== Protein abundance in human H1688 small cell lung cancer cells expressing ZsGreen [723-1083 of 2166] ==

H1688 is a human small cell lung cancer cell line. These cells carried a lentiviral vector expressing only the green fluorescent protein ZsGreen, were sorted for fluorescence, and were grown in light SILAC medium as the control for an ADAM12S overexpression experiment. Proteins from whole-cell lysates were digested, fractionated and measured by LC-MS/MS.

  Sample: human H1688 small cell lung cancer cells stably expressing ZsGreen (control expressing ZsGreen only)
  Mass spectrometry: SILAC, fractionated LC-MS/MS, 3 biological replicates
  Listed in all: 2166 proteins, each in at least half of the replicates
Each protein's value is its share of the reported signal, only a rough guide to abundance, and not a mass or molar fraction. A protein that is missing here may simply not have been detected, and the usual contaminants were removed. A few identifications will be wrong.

EIF5 [P55010]: 130 ppm; APEX1 [P27695]: 130 ppm; CCAR2 [Q8N163]: 120 ppm; RANGAP1 [P46060]: 120 ppm; CHORDC1 [Q9UHD1]: 120 ppm; RAB14 [P61106]: 120 ppm; HSD17B4 [P51659]: 120 ppm; ST13/ST13P5 [P50502]: 120 ppm; PXN [P49023]: 120 ppm.
RCN1 [Q15293]: 120 ppm; SQSTM1 [Q13501]: 120 ppm; MAPK1 [P28482]: 120 ppm; HARS1 [P12081]: 120 ppm; INA [Q16352]: 120 ppm; DENR [O43583]: 120 ppm; Tumor protein D52 (H0YC42): 120 ppm; SEC63 [Q9UGP8]: 120 ppm; CYB5B [O43169]: 120 ppm.
TSPYL5 [Q86VY4]: 120 ppm; FUBP3 [Q96I24]: 120 ppm; MCTS1 [Q9ULC4]: 120 ppm; IDH1 [O75874]: 120 ppm; CAPZA2 [P47755]: 120 ppm; G3BP2 [Q9UN86]: 120 ppm; PDLIM7 [Q9NR12]: 120 ppm; PPP1R14B [Q96C90]: 120 ppm; NAMPT [P43490]: 110 ppm.
RBM39 [Q14498]: 110 ppm; FARSA [Q9Y285]: 110 ppm; PSMC6 [P62333]: 110 ppm; PSMB2 [P49721]: 110 ppm; TJP1 [Q07157]: 110 ppm; TIMM13 [Q9Y5L4]: 110 ppm; MAT2A [P31153]: 110 ppm; TRIM25 [Q14258]: 110 ppm; PSPC1 [Q8WXF1]: 110 ppm.
ATAD3A [Q9NVI7]: 110 ppm; DAZAP1 [Q96EP5]: 110 ppm; DYNLRB1 [Q9NP97]: 110 ppm; RRS1 [Q15050]: 110 ppm; RPF2 [Q9H7B2]: 110 ppm; CORO1B [Q9BR76]: 110 ppm; GRPEL1 [Q9HAV7]: 110 ppm; CSNK2A1 [P68400]: 110 ppm; UBE2K [P61086]: 110 ppm.
CHMP4B [Q9H444]: 110 ppm; NCEH1 [Q6PIU2]: 110 ppm; ATL3 [Q6DD88]: 110 ppm; GNB2 [P62879]: 110 ppm; DDX1 [Q92499]: 110 ppm; YTHDF3 [Q7Z739]: 110 ppm; ARHGEF2 [Q92974]: 110 ppm; AIMP2 [Q13155]: 110 ppm; ASPH [Q12797]: 110 ppm.
PPP2CA/PPP2CB [P67775]: 110 ppm; POR [P16435]: 110 ppm; TMED9 [Q9BVK6]: 110 ppm; PAFAH1B1 [P43034]: 110 ppm; PRMT1 [Q99873]: 100 ppm; DCTN1 [Q14203]: 100 ppm, detected in 2 of 3; DLD [P09622]: 100 ppm; GRHPR [Q9UBQ7]: 100 ppm; ELOC [Q15369]: 100 ppm.
SDHA [P31040]: 100 ppm; LACTB2 [Q53H82]: 100 ppm; DKC1 [O60832]: 100 ppm; HLA-A [P04439]: 100 ppm; HDAC2 [Q92769]: 100 ppm; PSMD12 [O00232]: 100 ppm; PSMD5 [Q16401]: 100 ppm; ATXN2L [Q8WWM7]: 100 ppm; PFN2 [P35080]: 100 ppm.
LRRFIP1 [Q32MZ4]: 100 ppm, detected in 2 of 3; GTF2I [P78347]: 100 ppm; HEXB [P07686]: 100 ppm; NIFK [Q9BYG3]: 100 ppm; GSN [P06396]: 100 ppm; PSMD4 [P55036]: 99 ppm; ETHE1 [O95571]: 98 ppm; QARS1 [P47897]: 96 ppm; ECPAS [Q5VYK3]: 96 ppm.
DDX23 [Q9BUQ8]: 95 ppm; SNRPA [P09012]: 95 ppm; IPO7 [O95373]: 95 ppm; GPD2 [P43304]: 95 ppm; MDH1 [P40925]: 94 ppm; EIF3M [Q7L2H7]: 94 ppm; CLPTM1 [O96005]: 94 ppm; MEAK7 [Q6P9B6]: 94 ppm; DDX39A [O00148]: 93 ppm.
HINT2 [Q9BX68]: 93 ppm; SBDS [Q9Y3A5]: 93 ppm; DTD1 [Q8TEA8]: 92 ppm; NSUN2 [Q08J23]: 92 ppm; PFDN6 [O15212]: 92 ppm; LRRC47 [Q8N1G4]: 92 ppm; G6PD [P11413]: 92 ppm; CTSD [P07339]: 91 ppm; COX5A [P20674]: 91 ppm.
SEPTIN10 [Q9P0V9]: 91 ppm; PSAP [P07602]: 91 ppm; CHD4 [Q14839]: 91 ppm; ATP5MF [P56134]: 90 ppm; SF3A3 [Q12874]: 90 ppm; PES1 [O00541]: 90 ppm; FAF2 [Q96CS3]: 90 ppm; EIF3L [Q9Y262]: 90 ppm; RAB8A [P61006]: 90 ppm.
SMARCE1 [Q969G3]: 89 ppm; SCRN1 [Q12765]: 89 ppm; SEC31A [O94979]: 89 ppm; SPAG9 [O60271]: 88 ppm; ANXA11 [P50995]: 88 ppm; RAB21 [Q9UL25]: 88 ppm; SEPTIN11 [Q9NVA2]: 88 ppm; ARPC5 [O15511]: 87 ppm; PSMD13 [Q9UNM6]: 87 ppm.
COMT [P21964]: 87 ppm; ACO2 [Q99798]: 87 ppm; PHGDH [O43175]: 87 ppm; GNAI2 [P04899]: 87 ppm; MTCH2 [Q9Y6C9]: 87 ppm; MAP2K2 [P36507]: 86 ppm; CNN2 [Q99439]: 85 ppm; EPB41L2 [O43491]: 85 ppm; TCHH [Q07283]: 85 ppm.
CTSB [P07858]: 85 ppm; PGM3 [O95394]: 85 ppm; SARS2 [Q9NP81]: 85 ppm; ATP5ME [P56385]: 85 ppm; RCC2 [Q9P258]: 85 ppm; MAGED2 [Q9UNF1]: 85 ppm; POLR1G [O15446]: 85 ppm; CYC1 [P08574]: 85 ppm; SGTA [O43765]: 84 ppm.
CNN3 [Q15417]: 84 ppm; SLC38A2 [Q96QD8]: 84 ppm; SLC25A1 [P53007]: 83 ppm; PRKAR2A [P13861]: 83 ppm; DRAP1 [Q14919]: 83 ppm; SFXN1 [Q9H9B4]: 83 ppm; CKAP4 [Q07065]: 83 ppm; PHPT1 [Q9NRX4]: 81 ppm; NUP93 [Q8N1F7]: 81 ppm.
COPG1 [Q9Y678]: 81 ppm; CLINT1 [Q14677]: 80 ppm, detected in 2 of 3; VPS29 [Q9UBQ0]: 80 ppm; SMU1 [Q2TAY7]: 80 ppm; PFKM [P08237]: 79 ppm; PSME1 [Q06323]: 79 ppm; ATP6V1A [P38606]: 79 ppm; NUDT5 [Q9UKK9]: 79 ppm; PLIN2 [Q99541]: 79 ppm.
RPA1 [P27694]: 79 ppm, detected in 2 of 3; COPE [O14579]: 79 ppm; MRPS7 [Q9Y2R9]: 79 ppm; MYEF2 [Q9P2K5]: 79 ppm; GTPBP4 [Q9BZE4]: 78 ppm, detected in 2 of 3; SSRP1 [Q08945]: 78 ppm; PSMB4 [P28070]: 78 ppm; ERP44 [Q9BS26]: 78 ppm; CMPK1 [P30085]: 78 ppm.
ATOX1 [O00244]: 78 ppm; YKT6 [O15498]: 77 ppm; IGF2BP2 [Q9Y6M1]: 77 ppm; SQOR [Q9Y6N5]: 77 ppm; SMS [P52788]: 77 ppm; IDI1 [Q13907]: 76 ppm; HCFC1 [P51610]: 76 ppm; USO1 [O60763]: 76 ppm; PURB [Q96QR8]: 75 ppm.
DLAT [P10515]: 75 ppm; PDS5A [Q29RF7]: 75 ppm; CNPY2 [Q9Y2B0]: 74 ppm; ABCE1 [P61221]: 74 ppm, detected in 2 of 3; BTF3L4 [Q96K17]: 74 ppm; ISYNA1 [Q9NPH2]: 74 ppm; DARS2 [Q6PI48]: 74 ppm; JPT2 [Q9H910]: 73 ppm; MACF1 [Q9UPN3]: 73 ppm.
PPP1CC [P36873]: 73 ppm; PPP1R13L [Q8WUF5]: 73 ppm; GORASP2 [Q9H8Y8]: 72 ppm; SMARCA5 [O60264]: 72 ppm; CD59 [P13987]: 72 ppm; BCCIP [Q9P287]: 72 ppm; NIBAN2 [Q96TA1]: 71 ppm; ARPC5L [Q9BPX5]: 71 ppm; RPL38 [P63173]: 71 ppm.
ACTR1A [P61163]: 71 ppm; TXLNA [P40222]: 71 ppm; GET3 [O43681]: 71 ppm; SRPK1 [Q96SB4]: 71 ppm; GDI1 [P31150]: 71 ppm; PTPA [Q15257]: 71 ppm; MRTO4 [Q9UKD2]: 71 ppm, detected in 2 of 3; EIF4E [P06730]: 70 ppm; COPS5 [Q92905]: 70 ppm.
DIAPH1 [O60610]: 70 ppm; ADSL [P30566]: 70 ppm; EIF3H [O15372]: 70 ppm; ARHGEF1 [Q92888]: 70 ppm; DIS3 [Q9Y2L1]: 69 ppm; RRM domain-containing protein (M0QYT0): 69 ppm, detected in 2 of 3; MDC1 [A0A1U9XBF2]: 69 ppm, detected in 2 of 3; RDX [P35241]: 69 ppm; TRMT112 [Q9UI30]: 68 ppm.
DPYSL2 [Q16555]: 68 ppm; NUP155 [O75694]: 68 ppm; NAT10 [Q9H0A0]: 68 ppm, detected in 2 of 3; HM13 [Q8TCT9]: 68 ppm, detected in 2 of 3; NAA15 [Q9BXJ9]: 68 ppm; DNAJC9 [Q8WXX5]: 68 ppm; THOP1 [P52888]: 68 ppm; DDX47 [Q9H0S4]: 68 ppm; RAVER1 [Q8IY67]: 67 ppm.
SURF4 [O15260]: 67 ppm; VAMP3/VAMP2 [Q15836]: 67 ppm; MRPS25 [P82663]: 67 ppm; IPO4 [Q8TEX9]: 67 ppm; SMC2 [O95347]: 67 ppm; GAGE1 [B7ZVY3]: 66 ppm; CLPP [Q16740]: 66 ppm, detected in 2 of 3; SNRPC [P09234]: 66 ppm; NAA10 [P41227]: 66 ppm.
PRMT5 [O14744]: 66 ppm; CHLSN [Q9BRJ6]: 66 ppm; ALDH7A1 [P49419]: 66 ppm; CAV1 [Q03135]: 65 ppm; MAT2B [Q9NZL9]: 65 ppm; MAGOH/MAGOHB [P61326]: 65 ppm; ACIN1 [Q9UKV3]: 65 ppm; STT3A [P46977]: 65 ppm, detected in 2 of 3; SSR4 [P51571]: 65 ppm.
GYG1 [P46976]: 65 ppm, detected in 2 of 3; COPS3 [Q9UNS2]: 65 ppm; COPB2 [P35606]: 65 ppm; WDR62 [O43379]: 65 ppm; UBE2D2/UBE2D3 [P62837]: 65 ppm; NCBP1 [Q09161]: 65 ppm; PFDN5 [Q99471]: 65 ppm; ITGA3 [P26006]: 65 ppm; NDUFS2 [O75306]: 64 ppm.
EIF4EBP1 [Q13541]: 64 ppm; TIMM8A [O60220]: 64 ppm; SEC22B [O75396]: 64 ppm; HEBP2 [Q9Y5Z4]: 64 ppm; AP1M1 [Q9BXS5]: 64 ppm; AP3D1 [O14617]: 63 ppm; PITPNB [P48739]: 63 ppm; CCDC47 [Q96A33]: 63 ppm; PRRC2C [Q9Y520]: 63 ppm, detected in 2 of 3.
RRP1B [Q14684]: 63 ppm, detected in 2 of 3; COX6B1 [P14854]: 62 ppm, detected in 2 of 3; NCAPD2 [Q15021]: 62 ppm; PSMD7 [P51665]: 62 ppm; CUL4B [Q13620]: 62 ppm; ITPA [Q9BY32]: 62 ppm; CTNNBL1 [Q8WYA6]: 61 ppm; ME2 [P23368]: 61 ppm; CHTOP [Q9Y3Y2]: 61 ppm.
EDC4 [Q6P2E9]: 61 ppm; COPZ1 [P61923]: 61 ppm; UCHL3 [P15374]: 61 ppm, detected in 2 of 3; RANBP2 [P49792]: 61 ppm; LSM2 [Q9Y333]: 61 ppm; CLTB [P09497]: 60 ppm; DNAJB1 [P25685]: 60 ppm; FXR1 [P51114]: 60 ppm; PPP1R7 [Q15435]: 60 ppm.
RAB5C [P51148]: 60 ppm; RNPS1 [Q15287]: 60 ppm; NUGGC [Q68CJ6]: 60 ppm, detected in 2 of 3; PSME3 [P61289]: 59 ppm; PFAS [O15067]: 59 ppm; PURA [Q00577]: 59 ppm; OCIAD1 [Q9NX40]: 58 ppm; HADH [Q16836]: 58 ppm; POP1 [Q99575]: 58 ppm.
EIF3K [Q9UBQ5]: 58 ppm; ECI1 [P42126]: 58 ppm; TTN [Q8WZ42]: 58 ppm, detected in 2 of 3; NSDHL [Q15738]: 58 ppm; SLC25A24 [Q6NUK1]: 58 ppm; SRPRB [Q9Y5M8]: 58 ppm; ZRANB2 [O95218]: 57 ppm; LYPLA1 [O75608]: 57 ppm; CPSF6 [Q16630]: 57 ppm.
SART1 [O43290]: 57 ppm; ESD [P10768]: 57 ppm; RPL37A [P61513]: 56 ppm; NOMO1/NOMO2/NOMO3 [Q15155]: 56 ppm; AP1G1 [O43747]: 56 ppm; PFDN4 [Q9NQP4]: 56 ppm; AKR1B1 [P15121]: 56 ppm; UGGT1 [Q9NYU2]: 56 ppm; PGAM5 [Q96HS1]: 56 ppm.
RRBP1 [Q9P2E9]: 56 ppm; CTAG1A [P78358]: 55 ppm; TMED10 [P49755]: 55 ppm; BZW1 [Q7L1Q6]: 55 ppm; SLC16A3 [O15427]: 55 ppm, detected in 2 of 3; CKAP5 [Q14008]: 55 ppm; TWF2 [Q6IBS0]: 55 ppm; YLPM1 [P49750]: 55 ppm; USP7 [Q93009]: 54 ppm.
KTN1 [Q86UP2]: 54 ppm; GSS [P48637]: 54 ppm; TSFM [P43897]: 54 ppm; NUDCD1 [Q96RS6]: 54 ppm, detected in 2 of 3; PVR [P15151]: 53 ppm, detected in 2 of 3; DIABLO [Q9NR28]: 53 ppm; SF3B4 [Q15427]: 53 ppm; GGCT [O75223]: 53 ppm; DNM2 [P50570]: 53 ppm.
PRPF6 [O94906]: 53 ppm; HSPA4L [O95757]: 53 ppm; EPHA2 [P29317]: 52 ppm; WBP11 [Q9Y2W2]: 52 ppm; DNPH1 [O43598]: 52 ppm; ATP5MK [Q96IX5]: 52 ppm; PSMB3 [P49720]: 52 ppm; EEF1E1 [O43324]: 52 ppm; ATP6V1B2 [P21281]: 52 ppm.
DTYMK [P23919]: 52 ppm; EFHD2 [Q96C19]: 52 ppm; NHERF1 [O14745]: 52 ppm, detected in 2 of 3; NDUFA9 [Q16795]: 51 ppm; MTPN [P58546]: 51 ppm; ARID1A [O14497]: 51 ppm; PSMD10 [O75832]: 51 ppm; NFKB2 [Q00653]: 51 ppm, detected in 2 of 3; UBE2I [P63279]: 51 ppm.
COPS2 [P61201]: 51 ppm; HUWE1 [Q7Z6Z7]: 51 ppm; LONP1 [P36776]: 51 ppm; ACAA2 [P42765]: 50 ppm; ACP1 [P24666]: 50 ppm; UQCRB [P14927]: 50 ppm; SNRPA1 [P09661]: 50 ppm; PELP1 [Q8IZL8]: 50 ppm; DNAJC7 [Q99615]: 50 ppm.
NIP7 [Q9Y221]: 50 ppm; YARS2 [Q9Y2Z4]: 49 ppm; NUP62 [P37198]: 49 ppm; DBNL [Q9UJU6]: 49 ppm; RMDN1 [Q96DB5]: 49 ppm; PLEKHA8 [Q96JA3]: 49 ppm, detected in 2 of 3; KDM1B [Q8NB78]: 49 ppm, detected in 2 of 3; SDCBP [O00560]: 49 ppm; MAP1B [P46821]: 49 ppm.
GPS1 [Q13098]: 49 ppm; CSTF2 [P33240]: 49 ppm; HDHD5 [Q9BXW7]: 48 ppm; SMCHD1 [A6NHR9]: 48 ppm; HAT1 [O14929]: 48 ppm, detected in 2 of 3; RBM4/RBM4B [Q9BWF3]: 48 ppm, detected in 2 of 3; MRPL12/SLC25A10 [P52815]: 48 ppm; NHP2 [Q9NX24]: 48 ppm; TOMM70 [O94826]: 48 ppm, detected in 2 of 3.
PYGB [P11216]: 48 ppm, detected in 2 of 3.